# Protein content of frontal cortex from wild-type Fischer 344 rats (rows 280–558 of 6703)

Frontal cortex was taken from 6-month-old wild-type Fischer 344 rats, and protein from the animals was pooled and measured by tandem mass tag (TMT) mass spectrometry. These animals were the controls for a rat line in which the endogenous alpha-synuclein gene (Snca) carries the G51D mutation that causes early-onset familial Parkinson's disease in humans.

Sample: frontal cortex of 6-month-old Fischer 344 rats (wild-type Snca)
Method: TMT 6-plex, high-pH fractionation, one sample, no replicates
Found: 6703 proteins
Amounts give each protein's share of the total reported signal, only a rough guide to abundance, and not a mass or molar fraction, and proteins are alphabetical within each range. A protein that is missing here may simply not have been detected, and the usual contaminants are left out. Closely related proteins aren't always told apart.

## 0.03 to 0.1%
gene	name
6430548M08Rikl	RIKEN cDNA 6430548M08 gene like
A1i3	Alpha-1-inhibitor 3
A1m	Alpha-1-macroglobulin
Aak1	AP2-associated protein kinase 1
Aars1	Alanine--tRNA ligase, cytoplasmic
Abce1	ATP binding cassette subfamily E member 1
Abr	Active breakpoint cluster region-related protein
Acaca	Acetyl-CoA carboxylase 1
Acad9	Complex I assembly factor ACAD9, mitochondrial
Acot7	Cytosolic acyl coenzyme A thioester hydrolase
Actn2	Actinin alpha 2
Actr1b	Beta-centractin
Actr2	Actin-related protein 2
Adam22	ADAM metallopeptidase domain 22
Adap1	Centaurin beta
Add1	Alpha-adducin
Adh5	Alcohol dehydrogenase class-3
Afg3l2	AFG3 like matrix AAA peptidase subunit 2
Agl	Glycogen debranching enzyme
Ahcyl1	S-adenosylhomocysteine hydrolase-like protein 1
Ak1	Adenylate kinase isoenzyme 1
Ak5	Adenylate kinase isoenzyme 5
Akr1a1	Aldo-keto reductase family 1 member A1
Alcam	CD166 antigen
Aldh1l1	Cytosolic 10-formyltetrahydrofolate dehydrogenase
Aldh2	Aldehyde dehydrogenase, mitochondrial
Aldh6a1	Methylmalonate-semialdehyde/malonate-semialdehyde dehydrogenase [acylating], mitochondrial
Anks1b	Ankyrin repeat and sterile alpha motif domain-containing protein 1B
Ap1b1	AP-1 complex subunit beta-1
Ap1g1	AP-1 complex subunit gamma
Ap3d1	AP-3 complex subunit delta-1
Arf2	ADP-ribosylation factor 2
Arfgap1	ADP-ribosylation factor GTPase-activating protein 1
Arfgef1	Brefeldin A-inhibited guanine nucleotide-exchange protein 1
Arhgap32	Rho GTPase activating protein 32
Arpc1a	Actin-related protein 2/3 complex subunit 1A
Arpc2	Actin-related protein 2/3 complex subunit 2
Asrgl1	Isoaspartyl peptidase/L-asparaginase
Atic	Bifunctional purine biosynthesis protein ATIC
Atl1	Atlastin-1
Atp2b4	Plasma membrane calcium-transporting ATPase 4
Atp5mg	ATP synthase F(0) complex subunit g, mitochondrial
Atp5pb	ATP synthase peripheral stalk subunit b, mitochondrial
Atp6v1h	V-type proton ATPase subunit H
Auh	Methylglutaconyl-CoA hydratase, mitochondrial
Bcan	Brevican core protein
Cacna2d1	Voltage-dependent calcium channel subunit alpha-2/delta-1
Calb2	Calretinin
Camk2g	Calcium/calmodulin-dependent protein kinase type II subunit gamma
Capza2	F-actin-capping protein subunit alpha-2
Capzb	F-actin-capping protein subunit beta
Cask	Peripheral plasma membrane protein CASK
Caskin1	Caskin-1
Cbr1	Carbonyl reductase [NADPH] 1
Cct7	T-complex protein 1 subunit eta
Cdc42	Cell division control protein 42 homolog
Cdc42bpb	Serine/threonine-protein kinase MRCK beta
Cisd1	CDGSH iron-sulfur domain-containing protein 1
Cit	Citron rho-interacting kinase
Clip2	CAP-Gly domain-containing linker protein 2
Cltb	Clathrin light chain B
Cnrip1	CB1 cannabinoid receptor-interacting protein 1
Cntnap1	Contactin-associated protein 1
Copa	Coatomer subunit alpha
Coro1a	Coronin-1A
Coro1c	Coronin
Cox5a	Cytochrome c oxidase subunit 5A, mitochondrial
Cox6b1	Cytochrome c oxidase subunit 6B1
Cpe	Carboxypeptidase E
Cplx2	Complexin-2
Csde1	Cold shock domain-containing protein E1
Ctbp1	C-terminal-binding protein 1
Ctnna1	Catenin alpha-1
Ctnnd2	Catenin delta 2
Ctsd	Cathepsin D
Cttn	Src substrate cortactin
Cul1	Cullin-1
Cul3	Cullin-3
Dbi	Acyl-CoA-binding protein
Dbn1	Drebrin
Dclk2	Serine/threonine-protein kinase DCLK2
Dctn1	Dynactin subunit 1
Ddb1	DNA damage-binding protein 1
Ddx1	ATP-dependent RNA helicase DDX1
Dlg2	Disks large homolog 2
Dlst	Dihydrolipoyllysine-residue succinyltransferase component of 2-oxoglutarate dehydrogenase complex, mitochondrial
Dpp10	Inactive dipeptidyl peptidase 10
Dpysl3	Dihydropyrimidinase-related protein 3
Dpysl4	Dihydropyrimidinase-related protein 4
Dpysl5	Dihydropyrimidinase-related protein 5
Eea1	Early endosome antigen 1
Eef1g	Elongation factor 1-gamma
Efhd2	EF-hand domain-containing protein D2
Eif3a	Eukaryotic translation initiation factor 3 subunit A
Epb41l2	Erythrocyte membrane protein band 4.1-like 2
Erc2	ERC protein 2
Etl4	Enhancer trap locus 4
Fabp5	Fatty acid-binding protein 5
Flnb	Filamin B
G6pdx	Glucose-6-phosphate 1-dehydrogenase
Gars1	Glycine--tRNA ligase
Gcn1	Stalled ribosome sensor GCN1
Glod4	Glyoxalase domain-containing protein 4
Gnaz	Guanine nucleotide-binding protein G(z) subunit alpha
Gnb2	Guanine nucleotide-binding protein G(I)/G(S)/G(T) subunit beta-2
Gpd1	Glycerol-3-phosphate dehydrogenase [NAD(+)], cytoplasmic
Gpd2	Glycerol-3-phosphate dehydrogenase, mitochondrial
Gsk3b	Glycogen synthase kinase-3 beta
Gstm7	Glutathione S-transferase Mu 7
Gstp1	Glutathione S-transferase P
Hdlbp	Vigilin
Hmgb1	High mobility group protein B1
Hnrnpa3	Heterogeneous nuclear ribonucleoprotein A3
Hnrnpab	Heterogeneous nuclear ribonucleoprotein A/B
Hnrnpm	Heterogeneous nuclear ribonucleoprotein M
Hnrnpul2	Heterogeneous nuclear ribonucleoprotein U-like 2
Homer1	Homer protein homolog 1
Hp1bp3	Heterochromatin protein 1-binding protein 3
Hprt1	Hypoxanthine-guanine phosphoribosyltransferase
Hpx	Hemopexin
Htt	Huntingtin
Huwe1	HECT, UBA and WWE domain containing E3 ubiquitin protein ligase 1
Hyou1	Hypoxia up-regulated protein 1
Iars1	Isoleucine--tRNA ligase, cytoplasmic
Iars2	Isoleucine--tRNA ligase, mitochondrial
Idh2	Isocitrate dehydrogenase [NADP], mitochondrial
Inpp4a	Inositol polyphosphate-4-phosphatase type I A
Ipo5	Importin 5
Iqsec1	IQ motif and SEC7 domain-containing protein 1
Itsn1	Intersectin-1
Klc2	Kinesin light chain
Kpnb1	Importin subunit beta-1
Lancl2	LanC-like protein 2
Lasp1	LIM and SH3 domain protein 1
Letm1	Mitochondrial proton/calcium exchanger protein
Lgi1	Leucine-rich glioma-inactivated protein 1
Lmna	Prelamin-A/C
Lmnb1	Lamin-B1
Lrrc7	Leucine-rich repeat-containing protein 7
Lsamp	Limbic system-associated membrane protein
Maob	Amine oxidase [flavin-containing] B
Map2k1	Dual specificity mitogen-activated protein kinase kinase 1
Mapk1	Mitogen-activated protein kinase 1
Mapre2	Microtubule-associated protein RP/EB family member 2
Mapre3	Microtubule-associated protein RP/EB family member 3
Matr3	Matrin-3
Me3	Malic enzyme
Mink1	Misshapen-like kinase 1
Mpp2	MAGUK p55 subfamily member 2
Msn	Moesin
Mthfd1	C-1-tetrahydrofolate synthase, cytoplasmic
Myh9	Myosin-9
Myo18a	Unconventional myosin-XVIIIa
Myo1d	Unconventional myosin-Id
Napa	Alpha-soluble NSF attachment protein
Ndrg2	Protein NDRG2
Ndufa12	NADH dehydrogenase [ubiquinone] 1 alpha subcomplex subunit 12
Ndufv1	NADH dehydrogenase [ubiquinone] flavoprotein 1, mitochondrial
Nefh	Neurofilament heavy polypeptide
Nf1	Neurofibromin
Nipsnap1	Nipsnap homolog 1
Nnt	NAD(P) transhydrogenase, mitochondrial
Nptn	Neuroplastin
Nrcam	Neuronal cell adhesion molecule
Nrxn1	Neurexin-1
Nt5dc3	5'-nucleotidase domain containing 3
Ogdhl	2-oxoglutarate dehydrogenase-like, mitochondrial
Ogt	UDP-N-acetylglucosamine--peptide N-acetylglucosaminyltransferase 110 kDa subunit
Ola1	Obg-like ATPase 1
Opcml	Opioid-binding protein/cell adhesion molecule
Osbpl1a	Oxysterol-binding protein-related protein 1
Oxct1	Succinyl-CoA:3-ketoacid coenzyme A transferase 1, mitochondrial
P4hb	Protein disulfide-isomerase
Pabpc1	Polyadenylate-binding protein 1
Pacs1	Phosphofurin acidic cluster sorting protein 1
Pak1	Serine/threonine-protein kinase PAK 1
Pals2	Protein associated with LIN7 2, MAGUK p55 family member
Park7	Parkinson disease protein 7 homolog
Pc	Pyruvate carboxylase, mitochondrial
Pcyox1	Prenylcysteine oxidase 1
Pdcd6ip	Programmed cell death 6-interacting protein
Pde2a	Phosphodiesterase
Pfkl	ATP-dependent 6-phosphofructokinase, liver type
Pfn1	Profilin-1
Pfn2	Profilin-2
Pgm1	Phosphoglucomutase-1
Pgm2l1	Phosphoglucomutase 2-like 1
Phb2	Prohibitin-2
Pip4k2b	Phosphatidylinositol 5-phosphate 4-kinase type-2 beta
Pip5k1c	Phosphatidylinositol 4-phosphate 5-kinase type-1 gamma
Pls3	Plastin-3
Plxna1	
Por	NADPH--cytochrome P450 reductase
Ppa1	inorganic diphosphatase
Prdx1	Peroxiredoxin-1
Prkce	Protein kinase C epsilon type
Prkcg	Protein kinase C gamma type
Psat1	Phosphoserine aminotransferase
Psmd13	26S proteasome non-ATPase regulatory subunit 13
Psmd2	26S proteasome non-ATPase regulatory subunit 2
Ptk2b	Protein-tyrosine kinase 2-beta
Ptprd	
Ptprz1	Receptor-type tyrosine-protein phosphatase zeta
Pura	
Rab10	Ras-related protein Rab-10
Rab1A	Ras-related protein Rab-1A
Rab6b	Ras-related protein Rab-6B
Rab7a	Ras-related protein Rab-7a
Rabgap1	RAB GTPase activating protein 1
Rack1	Small ribosomal subunit protein RACK1
Rap1gap	Rap1 GTPase-activating protein
Rap1gds1	Rap1 GTPase-GDP dissociation stimulator 1
Rapgef2	Rap guanine nucleotide exchange factor 2
Rars1	Arginine--tRNA ligase, cytoplasmic
Rasal1	RAS protein activator like 1
Rhoa	Transforming protein RhoA
Rock2	Rho-associated protein kinase 2
Rph3a	Rabphilin-3A
Rpl4	Large ribosomal subunit protein uL4
Rpl7a	Large ribosomal subunit protein eL8
Rps3	Small ribosomal subunit protein uS3
Rps3a	Small ribosomal subunit protein eS1
Rps4x	Small ribosomal subunit protein eS4
Rtn1	Reticulon-1
Rtn3	Reticulon-3
Rtn4	Reticulon-4
Rufy3	Protein RUFY3
Sacs	Sacsin
Samm50	Sorting and assembly machinery component 50 homolog
Sbf1	SET binding factor 1
Scn2a	Sodium channel protein type 2 subunit alpha
Sdhb	Succinate dehydrogenase [ubiquinone] iron-sulfur subunit, mitochondrial
Septin5	Septin-5
Septin9	Septin-9
Sfpq	Splicing factor proline/glutamine rich (Polypyrimidine tract binding protein associated)
Sgip1	SH3-containing GRB2-like protein 3-interacting protein 1
Shank2	SH3 and multiple ankyrin repeat domains protein 2
Shank3	SH3 and multiple ankyrin repeat domains protein 3
Skp1	S-phase kinase-associated protein 1
Slc1a2	Excitatory amino acid transporter 2
Slc25a22	Mitochondrial glutamate carrier 1
Slc3a2	Amino acid transporter heavy chain SLC3A2
Snap25	Synaptosomal-associated protein 25
Snd1	Staphylococcal nuclease domain-containing protein 1
Snrnp200	U5 small nuclear ribonucleoprotein 200 kDa helicase
Sorbs2	Sorbin and SH3 domain-containing protein 2
Sptb	Spectrin beta chain
Stx1a	Syntaxin-1A
Sv2a	Synaptic vesicle glycoprotein 2A
Sv2b	Synaptic vesicle glycoprotein 2B
Syncrip	Heterogeneous nuclear ribonucleoprotein Q
Synpo	Synaptopodin
Syp	Synaptophysin
Taldo1	Transaldolase
Tcp1	T-complex protein 1 subunit alpha
Thop1	Thimet oligopeptidase
Tln1	Talin 1
Tmod2	Tropomodulin-2
Top2b	DNA topoisomerase 2
Tppp	Tubulin polymerization-promoting protein
Trio	Triple functional domain protein
Tuba1b	Tubulin alpha-1B chain
Tuba4a	Tubulin alpha-4A chain
Tufm	Elongation factor Tu, mitochondrial
Uchl1	Ubiquitin carboxyl-terminal hydrolase isozyme L1
Uggt1	UDP-glucose:glycoprotein glucosyltransferase 1
Unc13a	Protein unc-13 homolog A
Upf1	Regulator of nonsense transcripts 1
Usp5	Ubiquitin carboxyl-terminal hydrolase
Usp7	Ubiquitin carboxyl-terminal hydrolase 7
Vps13c	Vacuolar protein sorting 13 homolog C
Vps13d	Vacuolar protein sorting 13 homolog D
Vps35	Vacuolar protein sorting-associated protein 35
Wdfy3	WD repeat and FYVE domain-containing protein 3
Xpnpep1	Xaa-Pro aminopeptidase 1
Xpo1	Exportin-1
Xpo7	Exportin 7
Ywhag	14-3-3 protein gamma
Ywhah	14-3-3 protein eta